Protein abundance in electrode-grown Desulfuromonas acetexigens biofilms (rows 1–266 of 2667)

Desulfuromonas acetexigens (also listed as Trichloromonas acetexigens) is an anaerobic sediment bacterium that oxidizes acetate and can deliver the electrons to an electrode outside the cell, a process called extracellular electron transfer. These biofilms grew on electrodes held at fixed applied potentials, with the electrode as the electron acceptor. Biofilms from several potentials are combined here.

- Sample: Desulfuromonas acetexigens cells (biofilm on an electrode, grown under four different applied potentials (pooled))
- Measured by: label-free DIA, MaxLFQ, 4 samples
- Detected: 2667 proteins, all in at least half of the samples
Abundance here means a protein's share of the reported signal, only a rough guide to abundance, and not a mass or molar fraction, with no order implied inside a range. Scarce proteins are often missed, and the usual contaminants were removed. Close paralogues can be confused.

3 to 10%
- FL622_10115 (citrate synthase (unknown stereospecificity))
- mdh (Malate dehydrogenase)

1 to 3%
- acnB (Aconitate hydratase B)
- atpA (ATP synthase subunit alpha)
- FL622_00415 (Fumarate hydratase class I)
- FL622_06540 (Porin)
- FL622_09885 (Outer membrane beta-barrel domain-containing protein)
- FL622_10385 (Rhodanese domain-containing protein)
- FL622_11955 (Acetyl-CoA hydrolase)
- FL622_13145 (HU family DNA-binding protein)
- FL622_13265 (Uncharacterized protein)
- FL622_13270 (succinate dehydrogenase)
- FL622_13275 (Fumarate reductase/succinate dehydrogenase flavoprotein subunit)
- FL622_13370 (Isocitrate dehydrogenase)
- FL622_13385 (2-oxoacid:acceptor oxidoreductase subunit alpha)
- FL622_14855 (DNA-binding protein)
- groL (Chaperonin GroEL)
- nuoC (NADH-quinone oxidoreductase subunit C)
- nuoD (NADH-quinone oxidoreductase subunit D)
- tuf (Elongation factor Tu)

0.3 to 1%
- atpD (ATP synthase subunit beta)
- FL622_03385 (OmpA family protein)
- FL622_03620 (Dihydropyrimidine dehydrogenase subunit A)
- FL622_03625 (Molybdopterin-dependent oxidoreductase)
- FL622_07310 (Flagellin)
- FL622_09045 (NADH-quinone oxidoreductase subunit M)
- FL622_10390 (Porin)
- FL622_13280 (Succinate dehydrogenase cytochrome b subunit)
- FL622_13390 (2-oxoacid:ferredoxin oxidoreductase subunit beta)
- FL622_13395 (2-oxoacid:ferredoxin oxidoreductase subunit gamma)
- FL622_13630 (DegQ family serine endoprotease)
- FL622_14290 (Glutamate dehydrogenase)
- hppA (Putative K(+)-stimulated pyrophosphate-energized sodium pump)
- ilvC (Ketol-acid reductoisomerase (NADP(+)))
- nuoB (NADH-quinone oxidoreductase subunit B)
- nuoF (NADH-quinone oxidoreductase subunit NuoF)
- nuoG (NADH-quinone oxidoreductase subunit NuoG)
- nuoH (NADH-quinone oxidoreductase subunit H)
- nuoI (NADH-quinone oxidoreductase subunit I)
- pal (Peptidoglycan-associated lipoprotein)
- raiA (Ribosome hibernation promoting factor)
- rplI (50S ribosomal protein L9)
- rplY (50S ribosomal protein L25)
- rpoA (DNA-directed RNA polymerase subunit alpha)

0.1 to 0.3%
- accB (Biotin carboxyl carrier protein of acetyl-CoA carboxylase)
- argG (Argininosuccinate synthase)
- aroF (3-deoxy-7-phosphoheptulonate synthase)
- aspS (Aspartate--tRNA(Asp/Asn) ligase)
- atpC (ATP synthase epsilon chain)
- atpG (ATP synthase gamma chain)
- atpH (ATP synthase subunit delta)
- dapL (LL-diaminopimelate aminotransferase)
- dnaK (Chaperone protein DnaK)
- eno (Enolase)
- fdnG (Formate dehydrogenase-N subunit alpha)
- FL622_00370 (SPFH/Band 7/PHB domain protein)
- FL622_00455 (3-isopropylmalate dehydratase large subunit)
- FL622_00635 (Tetratricopeptide repeat protein)
- FL622_00700 (30S ribosomal protein S1)
- FL622_01690 (Aminotransferase class I/II-fold pyridoxal phosphate-dependent enzyme)
- FL622_01790 (Cytochrome c3 family protein)
- FL622_02940 (Cytochrome C)
- FL622_03420 (DUF3373 domain-containing protein)
- FL622_03880 (Lipoprotein)
- FL622_04160 (OmcA/MtrC family decaheme c-type cytochrome)
- FL622_04340 (Aspartokinase)
- FL622_06600 (D-3-phosphoglycerate dehydrogenase)
- FL622_06990 (Cytochrome c3 family protein)
- FL622_07430 (Nickel-dependent hydrogenase large subunit)
- FL622_08435 (Response regulator transcription factor)
- FL622_09060 (NADH-quinone oxidoreductase subunit J)
- FL622_10395 (DUF5666 domain-containing protein)
- FL622_10445 (HAMP domain-containing protein)
- FL622_10620 (Porin family protein)
- FL622_11185 (Cytochrome C)
- FL622_11365 (Methylamine utilization protein MauE)
- FL622_11405 (Uncharacterized protein)
- FL622_11660 (NAD(P)/FAD-dependent oxidoreductase)
- FL622_11675 (Rubrerythrin family protein)
- FL622_11680 (Desulfoferrodoxin)
- FL622_11695 (Peptidyl-prolyl cis-trans isomerase)
- FL622_11960 (Acetyl-CoA hydrolase)
- FL622_12235 (MucR family transcriptional regulator)
- FL622_13195 (Universal stress protein)
- FL622_13560 (4Fe-4S dicluster domain-containing protein)
- FL622_13805 (branched-chain-amino-acid transaminase)
- FL622_13885 (Tetratricopeptide repeat protein)
- FL622_14885 (DUF3365 domain-containing protein)
- FL622_15070 (SH3 domain-containing protein)
- FL622_15530 (Pyruvate, phosphate dikinase)
- FL622_15555 (NAD(P)-dependent oxidoreductase)
- frr (Ribosome-recycling factor)
- ftsA (Cell division protein FtsA)
- ftsH (ATP-dependent zinc metalloprotease FtsH)
- fusA (Elongation factor G)
- gap (Glyceraldehyde-3-phosphate dehydrogenase)
- glnA (Glutamine synthetase)
- glyA (Serine hydroxymethyltransferase)
- groES (Co-chaperonin GroES)
- hcp (Hydroxylamine reductase)
- hemE (Uroporphyrinogen decarboxylase)
- hemL (Glutamate-1-semialdehyde 2,1-aminomutase)
- hfq (RNA-binding protein Hfq)
- htpG (Chaperone protein HtpG)
- ilvN (Acetolactate synthase small subunit)
- leuA (2-isopropylmalate synthase)
- leuB (3-isopropylmalate dehydrogenase)
- metK (S-adenosylmethionine synthase)
- mscL (Large-conductance mechanosensitive channel)
- mutT (8-oxo-dGTP diphosphatase MutT)
- ndk (Nucleoside diphosphate kinase)
- nifJ (Pyruvate:ferredoxin (Flavodoxin) oxidoreductase)
- nuoE (NADH-quinone oxidoreductase subunit NuoE)
- nuoL (NADH-quinone oxidoreductase subunit L)
- pilQ (Type IV pilus secretin PilQ)
- pnp (Polyribonucleotide nucleotidyltransferase)
- prs (Ribose-phosphate pyrophosphokinase)
- purA (Adenylosuccinate synthetase)
- purC (Phosphoribosylaminoimidazole-succinocarboxamide synthase)
- pyrB (Aspartate carbamoyltransferase)
- pyrC (Dihydroorotase)
- rplA (50S ribosomal protein L1)
- rplD (50S ribosomal protein L4)
- rplE (50S ribosomal protein L5)
- rplF (50S ribosomal protein L6)
- rplJ (50S ribosomal protein L10)
- rplL (50S ribosomal protein L7/L12)
- rplM (50S ribosomal protein L13)
- rplN (50S ribosomal protein L14)
- rplO (50S ribosomal protein L15)
- rplQ (50S ribosomal protein L17)
- rplS (50S ribosomal protein L19)
- rplU (50S ribosomal protein L21)
- rplV (50S ribosomal protein L22)
- rpoB (DNA-directed RNA polymerase subunit beta)
- rpoC (DNA-directed RNA polymerase subunit beta')
- rpsB (30S ribosomal protein S2)
- rpsC (30S ribosomal protein S3)
- rpsE (30S ribosomal protein S5)
- rpsG (30S ribosomal protein S7)
- rpsH (30S ribosomal protein S8)
- rpsI (30S ribosomal protein S9)
- rpsJ (30S ribosomal protein S10)
- rpsK (30S ribosomal protein S11)
- rpsO (30S ribosomal protein S15)
- rpsP (30S ribosomal protein S16)
- rpsQ (30S ribosomal protein S17)
- rpsT (30S ribosomal protein S20)
- tpx (Thiol peroxidase)
- tsf (Elongation factor Ts)
- yajC (Sec translocon accessory complex subunit YajC)
- ybgF (Cell division coordinator CpoB)

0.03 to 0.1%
- accC (Biotin carboxylase)
- accD (Acetyl-coenzyme A carboxylase carboxyl transferase subunit beta)
- adeC (AdeC/AdeK/OprM family multidrug efflux complex outer membrane factor)
- alaS (Alanine--tRNA ligase)
- argD (Acetylornithine aminotransferase)
- asd (Aspartate-semialdehyde dehydrogenase)
- carB (Carbamoyl-phosphate synthase large chain)
- dapA (4-hydroxy-tetrahydrodipicolinate synthase)
- fabF (3-oxoacyl-[acyl-carrier-protein] synthase 2)
- feoB (Ferrous iron transport protein B)
- FL622_00195 (SPOR domain-containing protein)
- FL622_00235 (nitrite reductase (cytochrome)
- FL622_00245 (AMP-binding protein)
- FL622_00340 (DUF2760 domain-containing protein)
- FL622_00460 (3-isopropylmalate dehydratase small subunit)
- FL622_00745 (Anti-sigma factor antagonist)
- FL622_00940 (Efflux RND transporter periplasmic adaptor subunit)
- FL622_01275 (Integration host factor subunit alpha)
- FL622_01525 (ACT domain-containing protein)
- FL622_01570 (Integration host factor subunit beta)
- FL622_02810 (DUF4389 domain-containing protein)
- FL622_02935 (Cytochrome b)
- FL622_03015 (Purine-binding chemotaxis protein CheW)
- FL622_04120 (Phosphoglucomutase)
- FL622_04150 (TIGR03016 family PEP-CTERM system-associated outer membrane protein)
- FL622_04345 ((R)-citramalate synthase)
- FL622_04410 (Nitroreductase)
- FL622_04740 (MBL fold metallo-hydrolase)
- FL622_04915 (PhoH family protein)
- FL622_04985 (Vitamin B12-dependent ribonucleotide reductase)
- FL622_05295 (O-acetylhomoserine aminocarboxypropyltransferase/cysteine synthase)
- FL622_05795 (Penicillin-binding protein activator LpoB)
- FL622_06150 (OmpH family outer membrane protein)
- FL622_06245 (NADP-dependent malic enzyme)
- FL622_06345 (Type IV pilus twitching motility protein PilT)
- FL622_06500 (Pyridoxal phosphate-dependent aminotransferase)
- FL622_06535 (VCBS repeat-containing protein)
- FL622_06930 (TIGR03016 family PEP-CTERM system-associated outer membrane protein)
- FL622_06935 (Penicillin-binding protein activator LpoB)
- FL622_06965 (6-bladed beta-propeller)
- FL622_07000 (Methyl-accepting chemotaxis protein)
- FL622_07095 (Diaminopimelate decarboxylase)
- FL622_07105 (Response regulator)
- FL622_07120 (Chemotaxis protein CheW)
- FL622_07125 (HAMP domain-containing protein)
- FL622_07730 (HAMP domain-containing protein)
- FL622_07885 (LysM peptidoglycan-binding domain-containing protein)
- FL622_08290 (Saccharopine dehydrogenase family protein)
- FL622_08485 (Antibiotic biosynthesis monooxygenase)
- FL622_09130 (Response regulator)
- FL622_09340 (DUF3597 domain-containing protein)
- FL622_09455 (Enoyl-[acyl-carrier-protein] reductase)
- FL622_09545 (Metal-dependent transcriptional regulator)
- FL622_10035 (BON domain-containing protein)
- FL622_10375 (TAXI family TRAP transporter solute-binding subunit)
- FL622_10925 (HAMP domain-containing protein)
- FL622_11190 (NapC/NirT cytochrome c N-terminal domain-containing protein)
- FL622_11205 (Cytochrome-c peroxidase)
- FL622_11480 (Ferritin)
- FL622_11830 (PilC beta-propeller domain-containing protein)
- FL622_11870 (PpiC domain-containing protein)
- FL622_11935 (Exosortase system-associated protein, TIGR04073 family)
- FL622_12335 (Class II fructose-1,6-bisphosphate aldolase)
- FL622_12835 (Cytochrome c biogenesis protein ResB)
- FL622_12880 (Cytochrome C)
- FL622_13405 (Phasin family protein)
- FL622_13645 (NAD(P)H-quinone oxidoreductase)
- FL622_14905 (Methyl-accepting chemotaxis protein)
- FL622_15675 (FprA family A-type flavoprotein)
- FL622_15725 (IclR family transcriptional regulator)
- FL622_15810 (Carbonic anhydrase)
- FL622_15815 (Single-stranded DNA-binding protein)
- FL622_16300 (Hydrogenase)
- FL622_16855 (2-hydroxyacyl-CoA dehydratase)
- folD (Bifunctional protein FolD)
- guaB (Inosine-5'-monophosphate dehydrogenase)
- gyrA (DNA gyrase subunit A)
- gyrB (DNA gyrase subunit B)
- ilvB (Acetolactate synthase)
- ilvD (Dihydroxy-acid dehydratase)
- iorA (Indolepyruvate oxidoreductase subunit IorA)
- lpxD (UDP-3-O-acylglucosamine N-acyltransferase)
- nadB (L-aspartate oxidase)
- nusA (Transcription termination/antitermination protein NusA)
- pgi (Glucose-6-phosphate isomerase)
- pgk (Phosphoglycerate kinase)
- pheT (Phenylalanine--tRNA ligase beta subunit)
- psd (Phosphatidylserine decarboxylase proenzyme)
- purH (Bifunctional purine biosynthesis protein PurH)
- purM (Phosphoribosylformylglycinamidine cyclo-ligase)
- pyrE (Orotate phosphoribosyltransferase)
- rfbA (Glucose-1-phosphate thymidylyltransferase)
- rny (Ribonuclease Y)
- rplB (50S ribosomal protein L2)
- rplC (50S ribosomal protein L3)
- rplK (50S ribosomal protein L11)
- rplR (50S ribosomal protein L18)
- rplX (50S ribosomal protein L24)
- rpmA (50S ribosomal protein L27)
- rpoZ (DNA-directed RNA polymerase subunit omega)
- rpsD (30S ribosomal protein S4)
- rpsM (30S ribosomal protein S13)
- rpsS (30S ribosomal protein S19)
- scpA (Methylmalonyl-CoA mutase)
- secA (Protein translocase subunit SecA)
- secD (Protein translocase subunit SecD)
- secF (Protein-export membrane protein SecF)
- thrS (Threonine--tRNA ligase)
- tig (Trigger factor)
- tolB (Tol-Pal system protein TolB)
- tolQ (Protein TolQ)
- trpB (Tryptophan synthase beta chain)
- trxA (Thioredoxin)
- yidC (Membrane protein insertase YidC)

Enzymes of the tricarboxylic acid cycle dominate, led by citrate synthase and malate dehydrogenase, with isocitrate dehydrogenase, aconitase, fumarate hydratase and a 2-oxoacid:ferredoxin oxidoreductase close behind. Together with acetyl-CoA hydrolase, this is the expected route for fully oxidizing acetate to supply electrons. Flagellin is also detected among the more abundant proteins.